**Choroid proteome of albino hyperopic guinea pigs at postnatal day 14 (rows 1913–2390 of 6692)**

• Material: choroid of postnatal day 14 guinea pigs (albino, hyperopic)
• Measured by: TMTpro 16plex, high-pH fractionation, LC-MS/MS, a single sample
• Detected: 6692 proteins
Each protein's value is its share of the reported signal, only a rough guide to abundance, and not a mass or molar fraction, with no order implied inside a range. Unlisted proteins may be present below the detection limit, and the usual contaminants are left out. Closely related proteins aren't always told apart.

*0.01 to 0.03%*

| Gene name | Name |
| --- | --- |
| A0A286XKE7 | Ig-like domain-containing protein |
| AAMDC | Uncharacterized protein |
| ABAT | Uncharacterized protein |
| ABHD16A | AB hydrolase-1 domain-containing protein |
| Acaa1 | Acetyl-CoA acyltransferase 1 |
| ACAD10 | Uncharacterized protein |
| ACBD3 | Uncharacterized protein |
| ACE | Angiotensin-converting enzyme |
| ACP1 | LMWPc domain-containing protein |
| ACTR10 | Uncharacterized protein |
| AFAP1L2 | Uncharacterized protein |
| AGK | DAGKc domain-containing protein |
| AGT | SERPIN domain-containing protein |
| AIF1 | EF-hand domain-containing protein |
| AIFM2 | Pyr_redox_2 domain-containing protein |
| ALOX5 | Uncharacterized protein |
| AMACR | Uncharacterized protein |
| ANKMY2 | MYND-type domain-containing protein |
| ANP32B | LRRcap domain-containing protein |
| AP2S1 | AP complex subunit sigma |
| APCS | Pentaxin |
| Api5 | Uncharacterized protein |
| Aqp1 | Uncharacterized protein |
| ARHGAP18 | Rho-GAP domain-containing protein |
| ARHGEF17 | DH domain-containing protein |
| ARIH1 | RBR-type E3 ubiquitin transferase |
| ARL3 | Uncharacterized protein |
| ARMC8 | Uncharacterized protein |
| ARPC5L | Actin-related protein 2/3 complex subunit 5 |
| ARVCF | Uncharacterized protein |
| ASH2L | B30.2/SPRY domain-containing protein |
| ASPA | Uncharacterized protein |
| ASS1 | Uncharacterized protein |
| ATAD1 | AAA domain-containing protein |
| ATG7 | Ubiquitin-like modifier-activating enzyme ATG7 |
| ATP5F1E | Uncharacterized protein |
| ATP5IF1 | Uncharacterized protein |
| Atp5me | Uncharacterized protein |
| ATP6V1D | Uncharacterized protein |
| ATRX | Uncharacterized protein |
| ATXN2 | Ataxin 2 |
| AUH | AU RNA binding methylglutaconyl-CoA hydratase |
| Bckdha | 2-oxoisovalerate dehydrogenase subunit alpha |
| BEST1 | Bestrophin |
| BGN | Biglycan |
| BTD | CN hydrolase domain-containing protein |
| BTF3L4 | Transcription factor BTF3 |
| BUD31 | Uncharacterized protein |
| C4BPA | C4bp alpha-chain |
| CA14 | Alpha-carbonic anhydrase domain-containing protein |
| CALB2 | Uncharacterized protein |
| CALHM5 | Uncharacterized protein |
| CAMK1 | Protein kinase domain-containing protein |
| CAPRIN1 | Uncharacterized protein |
| CARM1 | CARM1 domain-containing protein |
| CAVIN3 | Uncharacterized protein |
| CBX1 | Uncharacterized protein |
| CCAR1 | SAP domain-containing protein |
| CCDC50 | CCDC50_N domain-containing protein |
| CCDC6 | Uncharacterized protein |
| CD36 | Uncharacterized protein |
| CD47 | Ig-like domain-containing protein |
| CD81 | Tetraspanin |
| CDR2L | Uncharacterized protein |
| CELF2 | Uncharacterized protein |
| CFDP1 | Craniofacial development protein 1 |
| CGNL1 | Uncharacterized protein |
| Chmp3 | Uncharacterized protein |
| CHP1 | Uncharacterized protein |
| CISD2 | ZnF_CDGSH domain-containing protein |
| CNPY3 | DUF3456 domain-containing protein |
| CNTFR | Uncharacterized protein |
| CNTN1 | Uncharacterized protein |
| COL8A1 | Collagen type VIII alpha 1 chain |
| COMMD5 | COMM domain-containing protein |
| COX5A | Uncharacterized protein |
| COX5B | Uncharacterized protein |
| CPB2 | Peptidase_M14 domain-containing protein |
| CPN2 | Uncharacterized protein |
| CPOX | Uncharacterized protein |
| CPQ | Peptidase_M28 domain-containing protein |
| CPSF7 | RRM domain-containing protein |
| CRELD1 | Uncharacterized protein |
| CRKL | Uncharacterized protein |
| Cryab | AlphaB-crystallin |
| Crybb3 | BetaB3-crystallin |
| CRYM | Uncharacterized protein |
| CSNK2B | Casein kinase II subunit beta |
| CST3 | Cystatin domain-containing protein |
| CSTB | Cystatin domain-containing protein |
| CTBP1 | C-terminal binding protein 1 |
| CTBP2 | Uncharacterized protein |
| CTNNAL1 | Catenin alpha like 1 |
| CTNNBL1 | DUF1716 domain-containing protein |
| CTPS2 | CTP synthase |
| CUL1 | CULLIN_2 domain-containing protein |
| CUX1 | Cut like homeobox 1 |
| CYB5R1 | NADH-cytochrome b5 reductase |
| CYC1 | Cytochrome c domain-containing protein |
| DAAM2 | Uncharacterized protein |
| DAPK3 | Protein kinase domain-containing protein |
| DBH | DOMON domain-containing protein |
| DCPS | Uncharacterized protein |
| DCTN3 | Uncharacterized protein |
| DCTN4 | Uncharacterized protein |
| Ddt | Uncharacterized protein |
| DDX42 | Uncharacterized protein |
| DENND4C | Uncharacterized protein |
| DENR | Density-regulated protein |
| DHRS3 | Uncharacterized protein |
| DIS3 | Uncharacterized protein |
| DIS3L2 | DIS3-like exonuclease 2 |
| Dlst | Lipoyl-binding domain-containing protein |
| DNAJC11 | J domain-containing protein |
| DPYSL5 | Amidohydro-rel domain-containing protein |
| DRG2 | OBG-type G domain-containing protein |
| ECHDC3 | Uncharacterized protein |
| ECM1 | Uncharacterized protein |
| EDC4 | WD_REPEATS_REGION domain-containing protein |
| EDF1 | HTH cro/C1-type domain-containing protein |
| Eif1ax | S1-like domain-containing protein |
| EIF3G | Eukaryotic translation initiation factor 3 subunit G |
| EIF3K | Eukaryotic translation initiation factor 3 subunit K |
| ELMOD2 | ELMO domain-containing protein |
| ELOC | Skp1_POZ domain-containing protein |
| EMC7 | DUF2012 domain-containing protein |
| EMD | LEM domain-containing protein |
| EML1 | Uncharacterized protein |
| EPHA3 | Uncharacterized protein |
| ERBIN | PDZ domain-containing protein |
| ERGIC1 | Uncharacterized protein |
| ERGIC3 | Uncharacterized protein |
| ERH | Enhancer of rudimentary homolog |
| ESAM | Uncharacterized protein |
| EXOC2 | Exocyst complex component 2 |
| EXOC3 | Uncharacterized protein |
| F10 | Uncharacterized protein |
| F11R | Uncharacterized protein |
| F9 | Coagulation factor IX |
| FAF2 | UBX domain-containing protein |
| FAM114A1 | Uncharacterized protein |
| FAM3C | ILEI domain-containing protein |
| FCHO2 | Uncharacterized protein |
| FECH | Ferrochelatase |
| FHOD1 | Uncharacterized protein |
| FIS1 | Mitochondrial fission 1 protein |
| FKBP8 | Peptidylprolyl isomerase |
| FMNL3 | Uncharacterized protein |
| FNBP1L | Formin binding protein 1 like |
| FRYL | FRY like transcription coactivator |
| Fth1 | Ferritin |
| FUCA2 | Alpha-L-fucosidase |
| FXR2 | Uncharacterized protein |
| GAB1 | PH domain-containing protein |
| GAPVD1 | Uncharacterized protein |
| GCA | Uncharacterized protein |
| GCDH | Uncharacterized protein |
| GFPT1 | Uncharacterized protein |
| GGPS1 | Uncharacterized protein |
| Ggt1 | Uncharacterized protein |
| GIPC1 | PDZ domain-containing protein |
| GIT2 | Uncharacterized protein |
| GLA | Alpha-galactosidase |
| GLIPR2 | SCP domain-containing protein |
| GLS | Glutaminase |
| GLYR1 | PWWP domain-containing protein |
| GMFB | Glia maturation factor |
| GNB4 | WD_REPEATS_REGION domain-containing protein |
| GNG11 | Guanine nucleotide-binding protein subunit gamma |
| GOLGA3 | Uncharacterized protein |
| GOLIM4 | Uncharacterized protein |
| GOLPH3 | Uncharacterized protein |
| Gopc | PDZ domain-containing protein |
| Gosr2 | Uncharacterized protein |
| GPC6 | Uncharacterized protein |
| GPX8 | Glutathione peroxidase |
| GRK1 | G protein-coupled receptor kinase |
| Gsk3a | Protein kinase domain-containing protein |
| GSR | Uncharacterized protein |
| GYS1 | Glycogen [starch] synthase |
| H0VQN7 | Peptidase S1 domain-containing protein |
| H2AFV | Histone H2A |
| HDAC2 | Histone deacetylase |
| HM13 | Uncharacterized protein |
| HNRNPH2 | Uncharacterized protein |
| HPCAL1 | Uncharacterized protein |
| HPRT1 | Hypoxanthine phosphoribosyltransferase |
| HRAS | Uncharacterized protein |
| HTT | Uncharacterized protein |
| IAH1 | SGNH_hydro domain-containing protein |
| IFGGC1 | Interferon-gamma-inducible GTPase IFGGC1 protein |
| IGF2 | Insulin-like growth factor II |
| IGFBP2 | Uncharacterized protein |
| IL33 | Uncharacterized protein |
| ILKAP | PPM-type phosphatase domain-containing protein |
| IMPAD1 | Golgi-resident adenosine 3',5'-bisphosphate 3'-phosphatase |
| INPP1 | Uncharacterized protein |
| INPP5K | IPPc domain-containing protein |
| IPO9 | Importin 9 |
| IRF2BPL | IRF-2BP1_2 domain-containing protein |
| ITGA5 | Integrin_alpha2 domain-containing protein |
| ITGB4 | Integrin beta |
| ITPR3 | Uncharacterized protein |
| JAM3 | Uncharacterized protein |
| JCAD | Uncharacterized protein |
| JPT2 | Uncharacterized protein |
| KANK1 | ANK_REP_REGION domain-containing protein |
| KDELC1 | CAP10 domain-containing protein |
| KDM1A | Lysine-specific histone demethylase |
| KDSR | Uncharacterized protein |
| KIF1BP | KIF-binding protein |
| KIF2A | Kinesin-like protein |
| KLC4 | TPR_REGION domain-containing protein |
| LACTB2 | Lactamase_B domain-containing protein |
| LANCL2 | Uncharacterized protein |
| LARP1 | HTH La-type RNA-binding domain-containing protein |
| lcn | Allergen lipocalin Cav p 1 isoform 2 precusrsor |
| LIMS2 | LIM and senescent cell antigen-like-containing domain protein |
| LOC100714659 | tRNA_edit domain-containing protein |
| LOC100715002 | MOB-like protein phocein |
| LOC100715543 | ATP-dependent RNA helicase |
| LOC100719363 | Histone H3 |
| LOC100723126 | Ig-like domain-containing protein |
| LOC100723442 | ABC transporter domain-containing protein |
| LOC100723758 | Uncharacterized protein |
| LOC100726238 | Peptidase S1 domain-containing protein |
| LOC100726317 | Heterogeneous nuclear ribonucleoprotein K |
| LOC100729928 | Uncharacterized protein |
| LOC100731649 | Cytochrome c domain-containing protein |
| LOC100735514 | Protein S100 |
| LOC101788648 | TATA-box binding protein associated factor 15 |
| Lsm4 | U6 snRNA-associated Sm-like protein LSm4 |
| LTBP1 | Uncharacterized protein |
| LXN | Uncharacterized protein |
| LYPLA2 | Abhydrolase_2 domain-containing protein |
| LYZF4 | Lysozyme |
| MAGT1 | Uncharacterized protein |
| MAP1S | Uncharacterized protein |
| MARC2 | MOSC domain-containing protein |
| MBD1 | Uncharacterized protein |
| MCCC1 | Uncharacterized protein |
| MCM6 | DNA helicase |
| METAP1 | Methionine aminopeptidase |
| MID1 | Uncharacterized protein |
| MIF | Uncharacterized protein |
| MLPH | RabBD domain-containing protein |
| MON2 | Uncharacterized protein |
| MPP5 | Protein PALS1 |
| MRI1 | Methylthioribose-1-phosphate isomerase |
| MRPL12 | Uncharacterized protein |
| MRPS7 | Ribosomal_S7 domain-containing protein |
| MSH2 | DNA mismatch repair protein |
| MTPN | ANK_REP_REGION domain-containing protein |
| MXRA8 | Matrix remodeling associated 8 |
| MYL1 | Uncharacterized protein |
| MYO1E | Uncharacterized protein |
| MYO9B | Uncharacterized protein |
| NAA50 | N-acetyltransferase domain-containing protein |
| Naca | NAC-A/B domain-containing protein |
| NAGA | Alpha-galactosidase |
| NAP1L1 | Uncharacterized protein |
| NAV1 | AAA domain-containing protein |
| NBC | Anion exchange protein |
| NBEAL1 | Neurobeachin like 1 |
| NCK1 | Cytoplasmic protein |
| NCK2 | Cytoplasmic protein |
| NCSTN | Ncstrn_small domain-containing protein |
| NDUFA12 | NADH dehydrogenase [ubiquinone] 1 alpha subcomplex subunit 12 |
| NDUFA8 | NADH dehydrogenase [ubiquinone] 1 alpha subcomplex subunit 8 |
| NDUFB5 | Uncharacterized protein |
| Ndufb8 | NADH dehydrogenase [ubiquinone] 1 beta subcomplex subunit 8, mitochondrial |
| NDUFS7 | Oxidored_q6 domain-containing protein |
| NECAP1 | DUF1681 domain-containing protein |
| NEDD4L | Uncharacterized protein |
| NEFL | IF rod domain-containing protein |
| NFIA | Nuclear factor 1 |
| NIF3L1 | NIF3-like protein 1 |
| NLRX1 | NACHT domain-containing protein |
| NMI | Uncharacterized protein |
| NMT2 | Glycylpeptide N-tetradecanoyltransferase |
| NOTCH2 | Uncharacterized protein |
| NPC2 | ML domain-containing protein |
| NT5E | Uncharacterized protein |
| NUDT12 | Uncharacterized protein |
| NUP107 | Nuclear pore complex protein |
| NUP133 | Nucleoporin_C domain-containing protein |
| NUP153 | Uncharacterized protein |
| NUP205 | Nucleoporin 205 |
| NUP210 | BIG2 domain-containing protein |
| NUP50 | RanBD1 domain-containing protein |
| OCRL | Rho-GAP domain-containing protein |
| OSBPL8 | Oxysterol-binding protein |
| OXR1 | LysM domain-containing protein |
| PACS1 | Uncharacterized protein |
| Papss2 | Uncharacterized protein |
| PARD3 | Uncharacterized protein |
| PARVA | Uncharacterized protein |
| PARVB | Uncharacterized protein |
| PBDC1 | Polysacc_synt_4 domain-containing protein |
| PCBD1 | Uncharacterized protein |
| PCDH1 | Uncharacterized protein |
| PCID2 | PCI domain-containing protein |
| PCYT1A | CTP_transf_like domain-containing protein |
| PDCD10 | Uncharacterized protein |
| PDE6C | Phosphodiesterase |
| PDXDC1 | Uncharacterized protein |
| PEA15 | DED domain-containing protein |
| PEAK1 | Protein kinase domain-containing protein |
| PFDN1 | Uncharacterized protein |
| PGM5 | Uncharacterized protein |
| PGP | Uncharacterized protein |
| PID1 | PID domain-containing protein |
| PIK3C2A | Uncharacterized protein |
| PITPNM1 | DDHD domain-containing protein |
| PKD2 | EF-hand domain-containing protein |
| PKN2 | Uncharacterized protein |
| PKP4 | Uncharacterized protein |
| PLCG2 | 1-phosphatidylinositol 4,5-bisphosphate phosphodiesterase gamma |
| Plpp1 | acidPPc domain-containing protein |
| PLRG1 | WD_REPEATS_REGION domain-containing protein |
| PMPCA | Uncharacterized protein |
| POFUT1 | Uncharacterized protein |
| POGLUT1 | CAP10 domain-containing protein |
| POSTN | Uncharacterized protein |
| PPIH | Peptidyl-prolyl cis-trans isomerase |
| Ppp1r2 | Uncharacterized protein |
| PPP2R5E | Serine/threonine-protein phosphatase 2A 56 kDa regulatory subunit |
| PPP4R2 | Uncharacterized protein |
| PRKAG1 | Uncharacterized protein |
| PRPF3 | PWI domain-containing protein |
| PRPF31 | Nop domain-containing protein |
| Prpf4 | WD_REPEATS_REGION domain-containing protein |
| PRRC2C | BAT2_N domain-containing protein |
| PSMB2 | Proteasome subunit beta |
| PSMB6 | Proteasome subunit beta |
| Psmd10 | ANK_REP_REGION domain-containing protein |
| PTGIS | Uncharacterized protein |
| PTGS1 | EGF-like domain-containing protein |
| Ptma | Uncharacterized protein |
| PTPRK | Uncharacterized protein |
| PTPRZ1 | Uncharacterized protein |
| PYCR3 | Uncharacterized protein |
| Rab13 | Uncharacterized protein |
| RAB2A | Uncharacterized protein |
| RAB31 | Uncharacterized protein |
| RAB4A | Uncharacterized protein |
| Rab4b | Uncharacterized protein |
| RAB5B | Uncharacterized protein |
| RAB6B | Uncharacterized protein |
| RAB9A | Uncharacterized protein |
| RAD23B | Uncharacterized protein |
| RAP2B | Uncharacterized protein |
| RBM10 | Uncharacterized protein |
| RBM17 | G-patch domain-containing protein |
| RBM22 | Uncharacterized protein |
| RBMS3 | Uncharacterized protein |
| REM1 | GTP-binding protein |
| RIDA | Uncharacterized protein |
| RNF114 | Uncharacterized protein |
| RNF40 | E3 ubiquitin protein ligase |
| RP2 | Protein XRP2 |
| RPL15 | Ribosomal protein L15 |
| Rpl19 | Ribosomal protein L19 |
| RPL22 | Uncharacterized protein |
| RPL27 | 60S ribosomal protein L27 |
| RPL35 | Uncharacterized protein |
| Rpl36 | 60S ribosomal protein L36 |
| RPL38 | Uncharacterized protein |
| RPRD1B | CID domain-containing protein |
| RPS14 | Uncharacterized protein |
| RPS28 | Uncharacterized protein |
| RRAGA | Uncharacterized protein |
| RSF1 | PHD-type domain-containing protein |
| RTF1 | Plus3 domain-containing protein |
| S100A11 | Protein S100 |
| SAR1A | Uncharacterized protein |
| SCARB1 | Uncharacterized protein |
| SCRN2 | Uncharacterized protein |
| SCRN3 | Uncharacterized protein |
| SDCBP | Uncharacterized protein |
| SEC11A | Signal peptidase complex catalytic subunit SEC11 |
| SEC16A | Protein transport protein sec16 |
| SEC24B | Uncharacterized protein |
| SEC62 | Uncharacterized protein |
| SEPT4 | Septin-type G domain-containing protein |
| SF1 | CCHC-type domain-containing protein |
| SGPL1 | Uncharacterized protein |
| SH3GLB1 | Uncharacterized protein |
| SHANK3 | SH3 and multiple ankyrin repeat domains 3 |
| SHTN1 | Uncharacterized protein |
| SIGLEC1 | Uncharacterized protein |
| SIN3A | HDAC_interact domain-containing protein |
| SIRT2 | NAD-dependent protein deacetylase |
| SLC29A1 | Uncharacterized protein |
| SMAD2 | Mothers against decapentaplegic homolog |
| SNRNP40 | WD_REPEATS_REGION domain-containing protein |
| SNRPD1 | Small nuclear ribonucleoprotein Sm D1 |
| SNRPN | Small nuclear ribonucleoprotein-associated protein |
| SNW1 | SKIP_SNW domain-containing protein |
| SNX12 | PX domain-containing protein |
| SNX18 | Sorting nexin |
| SON | Uncharacterized protein |
| SPAG1 | Uncharacterized protein |
| SPART | MIT domain-containing protein |
| SPTLC2 | Aminotran_1_2 domain-containing protein |
| Srgap2 | Uncharacterized protein |
| SRM | PABS domain-containing protein |
| SRP14 | Uncharacterized protein |
| SRRM1 | PWI domain-containing protein |
| SRSF9 | Uncharacterized protein |
| STAT6 | Signal transducer and activator of transcription |
| STOML2 | PHB domain-containing protein |
| STUB1 | Uncharacterized protein |
| STX7 | t-SNARE coiled-coil homology domain-containing protein |
| SYN2 | Uncharacterized protein |
| SYPL1 | MARVEL domain-containing protein |
| SYT1 | Uncharacterized protein |
| SYTL2 | Synaptotagmin like 2 |
| TANGO2 | Uncharacterized protein |
| Tap2 | Uncharacterized protein |
| TBC1D9B | Uncharacterized protein |
| TDRD7 | Uncharacterized protein |
| TENM4 | Uncharacterized protein |
| TFG | PB1 domain-containing protein |
| TGFB1I1 | Uncharacterized protein |
| THBD | Uncharacterized protein |
| TIPRL | Uncharacterized protein |
| TKFC | Uncharacterized protein |
| TMED9 | GOLD domain-containing protein |
| TMEM109 | Uncharacterized protein |
| TMEM245 | Transmembrane protein 245 |
| TMOD1 | Uncharacterized protein |
| TMTC3 | TPR_REGION domain-containing protein |
| TMX1 | Thioredoxin domain-containing protein |
| TNPO1 | Transportin 1 |
| TOMM34 | Uncharacterized protein |
| TPD52L1 | Uncharacterized protein |
| TPP1 | Peptidase S53 domain-containing protein |
| TRA2A | RRM domain-containing protein |
| TRIP6 | Uncharacterized protein |
| TUBG1 | Tubulin gamma chain |
| TWF1 | Twinfilin actin binding protein 1 |
| TXNDC12 | Thioredoxin domain-containing protein |
| TXNDC17 | DUF953 domain-containing protein |
| TXNL4A | Thioredoxin-like protein |
| U2SURP | Uncharacterized protein |
| UAP1L1 | Uncharacterized protein |
| UBE2I | UBIQUITIN_CONJUGAT_2 domain-containing protein |
| Ube2l3 | UBIQUITIN_CONJUGAT_2 domain-containing protein |
| UBE3A | Ubiquitin-protein ligase E3A |
| UBE4A | U-box domain-containing protein |
| UBE4B | U-box domain-containing protein |
| UBL4A | Ubiquitin-like domain-containing protein |
| UBL5 | Ubiquitin-like domain-containing protein |
| UBQLN1 | Uncharacterized protein |
| UBR1 | E3 ubiquitin-protein ligase |
| UBXN4 | UBX domain protein 4 |
| UFC1 | Ubiquitin-fold modifier-conjugating enzyme 1 |
| UFL1 | UFM1 specific ligase 1 |
| UGT1A6 | UDP-glucuronosyltransferase |
| UNC119B | GMP_PDE_delta domain-containing protein |
| USP24 | Ubiquitin specific peptidase 24 |
| USP39 | Uncharacterized protein |
| VMP1 | Uncharacterized protein |
| VPS16 | Vacuolar protein sorting-associated protein 16 homolog |
| VPS25 | Uncharacterized protein |
| VPS26B | Uncharacterized protein |
| VPS28 | Vacuolar protein sorting-associated protein 28 homolog |
| VTA1 | Uncharacterized protein |
| WDR11 | Uncharacterized protein |
| WDR37 | WD_REPEATS_REGION domain-containing protein |
| WDR48 | WD_REPEATS_REGION domain-containing protein |
| WDR61 | WD_REPEATS_REGION domain-containing protein |
| YKT6 | Uncharacterized protein |
| YLPM1 | YLP motif containing 1 |
| ZC3H18 | C3H1-type domain-containing protein |
| ZFR | Zinc finger RNA binding protein |
| Zfyve16 | FYVE-type domain-containing protein |